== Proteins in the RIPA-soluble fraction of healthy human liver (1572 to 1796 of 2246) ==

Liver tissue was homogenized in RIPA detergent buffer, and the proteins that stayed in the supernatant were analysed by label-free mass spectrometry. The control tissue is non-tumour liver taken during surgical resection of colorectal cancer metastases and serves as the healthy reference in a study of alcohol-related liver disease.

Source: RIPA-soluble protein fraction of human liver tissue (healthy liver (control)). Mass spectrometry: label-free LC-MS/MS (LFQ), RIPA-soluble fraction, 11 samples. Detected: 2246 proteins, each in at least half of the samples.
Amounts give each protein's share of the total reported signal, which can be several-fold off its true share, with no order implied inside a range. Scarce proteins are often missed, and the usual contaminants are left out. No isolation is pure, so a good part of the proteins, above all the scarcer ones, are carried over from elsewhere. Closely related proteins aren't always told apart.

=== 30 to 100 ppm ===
- Kynurenine/alpha-aminoadipate aminotransferase, mitochondrial (AADAT) [Q8N5Z0] [usual location: mitochondrion]
- ATP-binding cassette sub-family A member 6 (ABCA6) [Q8N139] [usual location: Golgi]
- ATP-dependent translocase ABCB1 (ABCB1) [P08183] [usual location: cell membrane and apical cell membrane]
- ATP-binding cassette sub-family F member 1 (ABCF1) [Q8NE71] [usual location: cytoplasm and nucleus]
- Long-chain specific acyl-CoA dehydrogenase, mitochondrial (ACADL) [P28330] [usual location: mitochondrion]
- Acyl-coenzyme A thioesterase 9, mitochondrial (ACOT9) [Q9Y305] [usual location: mitochondrion]
- Afadin (AFDN) [P55196] [usual location: cell junction and adherens junction]
- Angiogenin (ANG) [P03950] [usual location: secreted and nucleus]
- Apolipoprotein A-IV (APOA4) [P06727] [usual location: secreted]
- Acid ceramidase (ASAH1) [Q13510] [usual location: lysosome and secreted]
- Probable bifunctional dTTP/UTP pyrophosphatase/methyltransferase protein (ASMTL) [O95671]
- Phospholipid-transporting ATPase IG (ATP11C) [Q8NB49] [usual location: cell membrane and endoplasmic reticulum]
- V-type proton ATPase subunit G 1 (ATP6V1G1) [O75348] [usual location: apical cell membrane]
- Carotenoid-cleaving dioxygenase, mitochondrial (BCO2) [Q9BYV7] [usual location: mitochondrion]
- BolA-like protein 2 (BOLA2) [Q9H3K6] [usual location: cytoplasm and nucleus]
- Complement C1q subcomponent subunit B (C1QB) [P02746] [usual location: secreted and cell surface]
- Complement C1r subcomponent (C1R) [P00736] [usual location: secreted and cell surface]
- Complement C1s subcomponent (C1S) [P09871] [usual location: secreted and cell surface]
- Complement C5 (C5) [P01031] [usual location: secreted and target cell membrane]
- Complement component C8 alpha chain (C8A) [P07357] [usual location: secreted and target cell membrane]
- Calpain-2 catalytic subunit (CAPN2) [P17655] [usual location: cytoplasm and cell membrane]
- Cysteine--tRNA ligase, cytoplasmic (CARS1) [P49589] [usual location: cytoplasm]
- Caveolae-associated protein 2 (CAVIN2) [O95810] [usual location: cytoplasm and cytosol]
- Complement factor I (CFI) [P05156] [usual location: secreted and extracellular space]
- Cingulin (CGN) [Q9P2M7] [usual location: cell junction and tight junction]
- Charged multivesicular body protein 4a (CHMP4A) [Q9BY43] [usual location: cytoplasmic vesicle membrane and late endosome membrane]
- Charged multivesicular body protein 4b (CHMP4B) [Q9H444] [usual location: cytoplasm and cytosol]
- Probable cytosolic iron-sulfur protein assembly protein CIAO1 (CIAO1) [O76071] [usual location: cytoplasm]
- Tetranectin (CLEC3B) [P05452] [usual location: secreted]
- C-type lectin domain family 4 member G (CLEC4G) [Q6UXB4] [usual location: cell membrane]
- C-type lectin domain family 4 member M (CLEC4M) [Q9H2X3] [usual location: cell membrane and secreted]
- Chloride intracellular channel protein 1 (CLIC1) [O00299] [usual location: nucleus and cytoplasm]
- Chloride intracellular channel protein 4 (CLIC4) [Q9Y696] [usual location: cytoplasm and cytoskeleton]
- Clathrin interactor 1 (CLINT1) [Q14677] [usual location: cytoplasm and perinuclear region]
- Clustered mitochondria protein homolog (CLUH) [O75153] [usual location: cytoplasm and cytoplasmic granule]
- Collagen alpha-2(I) chain (COL1A2) [P08123] [usual location: secreted and extracellular space]
- Coactosin-like protein (COTL1) [Q14019] [usual location: cytoplasm and cytoskeleton]
- Protein disulfide isomerase CRELD2 (CRELD2) [Q6UXH1] [usual location: endoplasmic reticulum]
- Cold shock domain-containing protein E1 (CSDE1) [O75534] [usual location: cytoplasm and stress granule]
- C-terminal-binding protein 1 (CTBP1) [Q13363] [usual location: cytoplasm and nucleus]
- Lysosomal protective protein (CTSA) [P10619] [usual location: lysosome]
- Cathepsin S (CTSS) [P25774] [usual location: lysosome and secreted]
- Cytoplasmic FMR1-interacting protein 1 (CYFIP1) [Q7L576] [usual location: cytoplasm and perinuclear region]
- Dystroglycan 1 (DAG1) [Q14118] [usual location: secreted and extracellular space]
- Dynactin subunit 2 (DCTN2) [Q13561] [usual location: cytoplasm and cytoskeleton]
- Probable ATP-dependent RNA helicase DDX5 (DDX5) [P17844] [usual location: nucleus and nucleolus]
- Protein diaphanous homolog 1 (DIAPH1) [O60610] [usual location: cell membrane and cell projection]
- Desmoplakin (DSP) [P15924] [usual location: cell junction and desmosome]
- Ethylmalonyl-CoA decarboxylase (ECHDC1) [Q9NTX5] [usual location: cytoplasm and cytosol]
- EF-hand domain-containing protein D2 (EFHD2) [Q96C19] [usual location: membrane raft]
- Epidermal growth factor receptor (EGFR) [P00533] [usual location: cell membrane and endoplasmic reticulum]
- EH domain-containing protein 3 (EHD3) [Q9NZN3] [usual location: recycling endosome membrane and cell membrane]
- Eukaryotic translation initiation factor 3 subunit D (EIF3D) [O15371] [usual location: cytoplasm]
- Eukaryotic translation initiation factor 3 subunit F (EIF3F) [O00303] [usual location: cytoplasm]
- Eukaryotic translation initiation factor 3 subunit G (EIF3G) [O75821] [usual location: cytoplasm and nucleus]
- Elongin-C (ELOC) [Q15369] [usual location: nucleus]
- ER membrane protein complex subunit 1 (EMC1) [Q8N766] [usual location: endoplasmic reticulum]
- Enhancer of rudimentary homolog (ERH) [P84090] [usual location: nucleus]
- Fatty acid-binding protein, heart (FABP3) [P05413] [usual location: cytoplasm]
- Protein NOXP20 (FAM114A1) [Q8IWE2] [usual location: cytoplasm]
- Constitutive coactivator of PPAR-gamma-like protein 1 (FAM120A) [Q9NZB2] [usual location: cytoplasm and cell membrane]
- Protein FAM136A (FAM136A) [Q96C01]
- Peptidyl-prolyl cis-trans isomerase FKBP11 (FKBP11) [Q9NYL4] [usual location: membrane]
- Folate receptor beta (FOLR2) [P14207] [usual location: cell membrane and secreted]
- Polypeptide N-acetylgalactosaminyltransferase 2 (GALNT2) [Q10471] [usual location: Golgi and secreted]
- Glycine--tRNA ligase (GARS1) [P41250] [usual location: cytoplasm and cell projection]
- Glutathione hydrolase 1 proenzyme (GGT1/GGT3P/GGT2P) [P19440] [usual location: cell membrane]
- Growth hormone-inducible transmembrane protein (GHITM) [Q9H3K2] [usual location: mitochondrion]
- Glycerol kinase (GK/GK3) [P32189] [usual location: mitochondrion and nucleus]
- Golgi apparatus protein 1 (GLG1) [Q92896] [usual location: Golgi and cytoplasm]
- Guanine nucleotide-binding protein G(s) subunit alpha isoforms XLas (GNAS) [Q5JWF2] [usual location: cell membrane and apical cell membrane]
- Golgi reassembly-stacking protein 2 (GORASP2) [Q9H8Y8] [usual location: Golgi and endoplasmic reticulum]
- Gephyrin (GPHN) [Q9NQX3] [usual location: postsynaptic cell membrane and cell membrane]
- Histone H1.10 (H1-10) [Q92522] [usual location: nucleus and chromosome]
- 2-Hydroxyacid oxidase 2 (HAO2) [Q9NYQ3] [usual location: peroxisome]
- Protein deacetylase HDAC6 (HDAC6) [Q9UBN7] [usual location: cytoplasm and cytoskeleton]
- Signal peptide peptidase (HM13) [Q8TCT9] [usual location: endoplasmic reticulum and membrane]
- Heterogeneous nuclear ribonucleoprotein U-like protein 1 (HNRNPUL1) [Q9BUJ2] [usual location: nucleus]
- Heat shock protein 105 kDa (HSPH1) [Q92598] [usual location: cytoplasm]
- Iron-sulfur cluster assembly factor IBA57, mitochondrial (IBA57) [Q5T440] [usual location: mitochondrion]
- Intercellular adhesion molecule 1 (ICAM1) [P05362] [usual location: membrane]
- Isocitrate dehydrogenase [NAD] subunit alpha, mitochondrial (IDH3A) [P50213] [usual location: mitochondrion]
- Interferon-induced transmembrane protein 1 (IFITM1/IFITM2/IFITM3) [P13164] [usual location: cell membrane and lysosome]
- Immunoglobulin heavy variable 4-38-2 (IGHV4-38-2/IGHV4-30-4/IGHV4-61/…) [P0DP08] [usual location: secreted and cell membrane]
- Immunoglobulin kappa variable 2-30 (IGKV2-30) [P06310] [usual location: secreted and cell membrane]
- Immunoglobulin superfamily member 8 (IGSF8) [Q969P0] [usual location: cell membrane]
- Scaffold protein ILK (ILK) [Q13418] [usual location: cell junction and focal adhesion]
- Importin-5 (IPO5) [O00410] [usual location: cytoplasm and nucleus]
- Inositol 1,4,5-trisphosphate-gated calcium channel ITPR2 (ITPR2) [Q14571] [usual location: endoplasmic reticulum and cytoplasmic vesicle]
- KH domain-containing, RNA-binding, signal transduction-associated protein 1 (KHDRBS1/KHDRBS2) [Q07666] [usual location: nucleus and cytoplasm]
- Sickle tail protein homolog (KIAA1217) [Q5T5P2] [usual location: cytoplasm and cytoskeleton]
- Plasma kallikrein (KLKB1) [P03952] [usual location: secreted]
- Laminin subunit alpha-5 (LAMA5) [O15230] [usual location: secreted and extracellular space]
- Lipoma-preferred partner (LPP) [Q93052] [usual location: nucleus and cytoplasm]
- Leucine-rich repeat-containing protein 47 (LRRC47) [Q8N1G4]
- Putative RNA-binding protein Luc7-like 2 (LUC7L2) [Q9Y383] [usual location: nucleus and nucleoplasm]
- Microtubule-associated protein 4 (MAP4) [P27816] [usual location: cytoplasm and cytoskeleton]
- Malignant T-cell-amplified sequence 1 (MCTS1) [Q9ULC4] [usual location: cytoplasm]
- NADP-dependent malic enzyme (ME1) [P48163] [usual location: cytoplasm]
- Methionine aminopeptidase 2 (METAP2) [P50579] [usual location: cytoplasm]
- Myosin light chain kinase, smooth muscle (MYLK) [Q15746] [usual location: cytoplasm and cell projection]
- N-acylethanolamine-hydrolyzing acid amidase (NAAA) [Q02083] [usual location: lysosome and membrane]
- N-acetyl-D-glucosamine kinase (NAGK) [Q9UJ70]
- NAD(P)H-hydrate epimerase (NAXE) [Q8NCW5] [usual location: mitochondrion and secreted]
- NADH dehydrogenase [ubiquinone] 1 alpha subcomplex subunit 12 (NDUFA12) [Q9UI09] [usual location: mitochondrion]
- NADH dehydrogenase [ubiquinone] iron-sulfur protein 2, mitochondrial (NDUFS2) [O75306] [usual location: mitochondrion]
- Protein NipSnap homolog 3A (NIPSNAP3A) [Q9UFN0] [usual location: cytoplasm and cytosol]
- Puromycin-sensitive aminopeptidase (NPEPPS) [P55786] [usual location: cytoplasm and cytosol]
- 5'-nucleotidase (NT5E) [P21589] [usual location: cell membrane]
- Nuclear ubiquitous casein and cyclin-dependent kinase substrate 1 (NUCKS1) [Q9H1E3] [usual location: nucleus and chromosome]
- Optic atrophy 3 protein (OPA3) [Q9H6K4] [usual location: mitochondrion]
- 3-oxoacyl-[acyl-carrier-protein] synthase, mitochondrial (OXSM) [Q9NWU1] [usual location: mitochondrion]
- Serine/threonine-protein kinase OSR1 (OXSR1) [O95747] [usual location: cytoplasm]
- Protein kinase C and casein kinase substrate in neurons protein 2 (PACSIN2) [Q9UNF0] [usual location: cytoplasm and cytoskeleton]
- Bifunctional 3'-phosphoadenosine 5'-phosphosulfate synthase 2 (PAPSS2) [O95340]
- Pyruvate dehydrogenase protein X component, mitochondrial (PDHX) [O00330] [usual location: mitochondrion]
- Chronophin (PDXP) [Q96GD0] [usual location: cytoplasm and cytosol]
- 6-phosphofructo-2-kinase/fructose-2,6-bisphosphatase 1 (PFKFB1) [P16118]
- 5-phosphohydroxy-L-lysine phospho-lyase (PHYKPL) [Q8IUZ5] [usual location: mitochondrion]
- Phosphatidylinositol transfer protein alpha isoform (PITPNA) [Q00169] [usual location: cytoplasm and nucleus]
- Perilipin-3 (PLIN3) [O60664] [usual location: lipid droplet and endosome membrane]
- Polymerase delta-interacting protein 2 (POLDIP2) [Q9Y2S7] [usual location: mitochondrion and nucleus]
- Serine/threonine-protein phosphatase 2A catalytic subunit alpha isoform (PPP2CA) [P67775] [usual location: cytoplasm and nucleus]
- Serine/threonine-protein phosphatase 2A catalytic subunit beta isoform (PPP2CB) [P62714] [usual location: cytoplasm and nucleus]
- Serine/threonine-protein phosphatase 5 (PPP5C) [P53041] [usual location: nucleus and cytoplasm]
- Lysosomal Pro-X carboxypeptidase (PRCP) [P42785] [usual location: lysosome]
- Proteasome subunit beta type-9 (PSMB9) [P28065] [usual location: cytoplasm and nucleus]
- 26S proteasome regulatory subunit 4 (PSMC1) [P62191] [usual location: cytoplasm and nucleus]
- 26S proteasome non-ATPase regulatory subunit 10 (PSMD10) [O75832] [usual location: cytoplasm and nucleus]
- 26S proteasome non-ATPase regulatory subunit 14 (PSMD14) [O00487]
- Paraspeckle component 1 (PSPC1) [Q8WXF1] [usual location: nucleus and nucleolus]
- Prothymosin alpha (PTMA) [P06454] [usual location: nucleus]
- Ras-related protein Ral-B (RALB) [P11234] [usual location: cell membrane and midbody]
- Ran-specific GTPase-activating protein (RANBP1) [P43487]
- Ras-related protein Rap-2b (RAP2B/RAP2A) [P61225] [usual location: recycling endosome membrane]
- RNA-binding protein 8A (RBM8A) [Q9Y5S9] [usual location: nucleus and cytoplasm]
- Eosinophil cationic protein (RNASE3) [P12724] [usual location: secreted]
- Large ribosomal subunit protein P1 (RPLP1) [P05386]
- Regulation of nuclear pre-mRNA domain-containing protein 1B (RPRD1B) [Q9NQG5] [usual location: nucleus]
- Ras suppressor protein 1 (RSU1) [Q15404]
- Protein S100-A10 (S100A10) [P60903]
- Protein S100-A4 (S100A4) [P26447] [usual location: secreted and nucleus]
- Phosphatidylinositol-3-phosphatase SAC1 (SACM1L) [Q9NTJ5] [usual location: endoplasmic reticulum and Golgi]
- Secretory carrier-associated membrane protein 2 (SCAMP2) [O15127] [usual location: Golgi and recycling endosome membrane]
- SEC14-like protein 4 (SEC14L4) [Q9UDX3]
- Protein transport protein Sec24D (SEC24D) [O94855] [usual location: cytoplasmic vesicle and copii-coated vesicle membrane]
- Translocation protein SEC63 homolog (SEC63) [Q9UGP8] [usual location: endoplasmic reticulum]
- Selenoprotein F (SELENOF) [O60613] [usual location: endoplasmic reticulum]
- Septin-6 (SEPTIN6) [Q14141] [usual location: cytoplasm and cytoskeleton]
- Serpin B9 (SERPINB9) [P50453] [usual location: cytoplasm]
- Splicing factor 3A subunit 1 (SF3A1) [Q15459] [usual location: nucleus]
- Sideroflexin-2 (SFXN2) [Q96NB2] [usual location: mitochondrion]
- Small glutamine-rich tetratricopeptide repeat-containing protein alpha (SGTA) [O43765] [usual location: cytoplasm and nucleus]
- Sialate O-acetylesterase (SIAE) [Q9HAT2] [usual location: lysosome and cytoplasm]
- NAD-dependent protein deacylase sirtuin-5, mitochondrial (SIRT5) [Q9NXA8] [usual location: mitochondrion and cytoplasm]
- S-phase kinase-associated protein 1 (SKP1) [P63208]
- Beta-2-syntrophin (SNTB2) [Q13425] [usual location: membrane and cytoplasmic vesicle]
- Sorting nexin-1 (SNX1) [Q13596] [usual location: endosome membrane and Golgi]
- Sorbin and SH3 domain-containing protein 1 (SORBS1) [Q9BX66] [usual location: cell junction and adherens junction]
- Beta-galactoside alpha-2,6-sialyltransferase 1 (ST6GAL1) [P15907] [usual location: Golgi and secreted]
- Tight junction protein 2 (TJP2) [Q9UDY2] [usual location: cell junction and adherens junction]
- Transmembrane 9 superfamily member 4 (TM9SF4) [Q92544] [usual location: membrane and Golgi]
- Calcium load-activated calcium channel (TMCO1) [Q9UM00] [usual location: endoplasmic reticulum and Golgi]
- Lamina-associated polypeptide 2, isoforms beta/gamma (TMPO) [P42167] [usual location: nucleus and cytoplasm]
- Thiopurine S-methyltransferase (TPMT) [P51580] [usual location: cytoplasm]
- E3 ubiquitin/ISG15 ligase TRIM25 (TRIM25) [Q14258] [usual location: cytoplasm and stress granule]
- Ubiquitin-conjugating enzyme E2 D3 (UBE2D3) [P61077] [usual location: cell membrane and endosome membrane]
- Ubiquitin carboxyl-terminal hydrolase isozyme L3 (UCHL3) [P15374] [usual location: cytoplasm]
- Ubiquitin-fold modifier 1 (UFM1) [P61960] [usual location: nucleus and cytoplasm]
- Regulator of nonsense transcripts 1 (UPF1) [Q92900] [usual location: cytoplasm and p-body]
- Utrophin (UTRN) [P46939] [usual location: postsynaptic cell membrane and cytoplasm]
- Vacuolar protein sorting-associated protein VTA1 homolog (VTA1) [Q9NP79] [usual location: cytoplasm and endosome membrane]
- Tryptophan--tRNA ligase, cytoplasmic (WARS1) [P23381] [usual location: cytoplasm]
- CAAX prenyl protease 1 homolog (ZMPSTE24) [O75844] [usual location: endoplasmic reticulum and nucleus]

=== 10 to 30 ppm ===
- Afamin (AFM) [P43652] [usual location: secreted]
- Angiotensinogen (AGT) [P01019] [usual location: secreted]
- MICOS complex subunit MIC27 (APOOL) [Q6UXV4] [usual location: mitochondrion]
- V-type proton ATPase subunit E 1 (ATP6V1E1) [P36543] [usual location: apical cell membrane and cytoplasmic vesicle]
- Basal cell adhesion molecule (BCAM) [P50895] [usual location: cell membrane]
- Complement component C8 beta chain (C8B) [P07358] [usual location: secreted and target cell membrane]
- CD44 antigen (CD44) [P16070] [usual location: cell membrane and cell projection]
- Ceramide synthase 2 (CERS2) [Q96G23] [usual location: endoplasmic reticulum]
- Ubiquinone biosynthesis monooxygenase COQ6, mitochondrial (COQ6) [Q9Y2Z9] [usual location: mitochondrion and Golgi]
- NADPH-dependent 3-demethoxyubiquinone 3-hydroxylase, mitochondrial (COQ7) [Q99807] [usual location: mitochondrion and nucleus]
- Dipeptidyl peptidase 1 (CTSC) [P53634] [usual location: lysosome]
- D-2-hydroxyglutarate dehydrogenase, mitochondrial (D2HGDH) [Q8N465] [usual location: mitochondrion]
- ATP-dependent RNA helicase DHX15 (DHX15) [O43143] [usual location: nucleus and nucleolus]
- DnaJ homolog subfamily B member 1 (DNAJB1) [P25685] [usual location: cytoplasm and nucleus]
- Eukaryotic translation initiation factor 3 subunit J (EIF3J) [O75822] [usual location: cytoplasm]
- Eukaryotic translation initiation factor 5B (EIF5B) [O60841] [usual location: cytoplasm]
- Glutamyl aminopeptidase (ENPEP) [Q07075] [usual location: cell membrane]
- ATPase GET3 (GET3) [O43681] [usual location: cytoplasm and endoplasmic reticulum]
- Transmembrane glycoprotein NMB (GPNMB) [Q14956] [usual location: cell membrane and melanosome membrane]
- Isocitrate dehydrogenase [NAD] subunit beta, mitochondrial (IDH3B) [O43837] [usual location: mitochondrion]
- Immunoglobulin kappa variable 4-1 (IGKV4-1) [P06312] [usual location: secreted and cell membrane]
- Immunoglobulin J chain (JCHAIN) [P01591] [usual location: secreted]
- Glutathione S-transferase LANCL1 (LANCL1) [O43813] [usual location: cytoplasm and cell membrane]
- LIM and senescent cell antigen-like-containing domain protein 1 (LIMS1) [P48059] [usual location: cell junction and focal adhesion]
- U6 snRNA-associated Sm-like protein LSm8 (LSM8) [O95777] [usual location: nucleus]
- Programmed cell death protein 5 (PDCD5) [O14737]
- Phospholipase A-2-activating protein (PLAA) [Q9Y263] [usual location: nucleus and cytoplasm]
- Plexin-B2 (PLXNB2) [O15031] [usual location: cell membrane]
- Probable thioesterase PNKD (PNKD) [Q8N490] [usual location: cell membrane and mitochondrion]
- Serine/threonine-protein phosphatase 6 catalytic subunit (PPP6C) [O00743] [usual location: mitochondrion and cytoplasm]
- Ras-related protein Rab-35 (RAB35) [Q15286] [usual location: cell membrane and membrane]
- Histone-binding protein RBBP7 (RBBP7) [Q16576] [usual location: nucleus]
- Rho-related GTP-binding protein RhoB (RHOB) [P62745] [usual location: late endosome membrane and cell membrane]
- Mitochondrial Rho GTPase 2 (RHOT2) [Q8IXI1] [usual location: mitochondrion]
- Ribonuclease T2 (RNASET2) [O00584] [usual location: secreted and lysosome]
- RuvB-like 2 (RUVBL2) [Q9Y230] [usual location: nucleus and nucleoplasm]
- Shootin-1 (SHTN1) [A0MZ66] [usual location: perikaryon and cell projection]
- Sigma non-opioid intracellular receptor 1 (SIGMAR1) [Q99720] [usual location: nucleus and cytoplasmic vesicle]
- WD40 repeat-containing protein SMU1 (SMU1) [Q2TAY7] [usual location: cytoplasm and nucleus]
- Small nuclear ribonucleoprotein G (SNRPG/SNRPGP15) [P62308] [usual location: cytoplasm and cytosol]
- Stromal interaction molecule 1 (STIM1) [Q13586] [usual location: cell membrane and endoplasmic reticulum]
- Syntaxin-7 (STX7) [O15400] [usual location: early endosome membrane]
- Thyroid hormone receptor-associated protein 3 (THRAP3) [Q9Y2W1] [usual location: nucleus and nucleoplasm]
- Transmembrane protein 126A (TMEM126A) [Q9H061] [usual location: mitochondrion]
- Thymosin beta-10 (TMSB10) [P63313] [usual location: cytoplasm and cytoskeleton]
- 182 kDa tankyrase-1-binding protein (TNKS1BP1) [Q9C0C2] [usual location: nucleus and cytoplasm]
- Tensin-3 (TNS3) [Q68CZ2] [usual location: cell junction and focal adhesion]
- Thiosulfate:glutathione sulfurtransferase (TSTD1) [Q8NFU3] [usual location: cytoplasm and perinuclear region]
- Tubulin--tyrosine ligase-like protein 12 (TTLL12) [Q14166] [usual location: cytoplasm and midbody]
- Twinfilin-2 (TWF2) [Q6IBS0] [usual location: cytoplasm and cytoskeleton]
- WW domain-binding protein 2 (WBP2) [Q969T9] [usual location: cytoplasm and nucleus]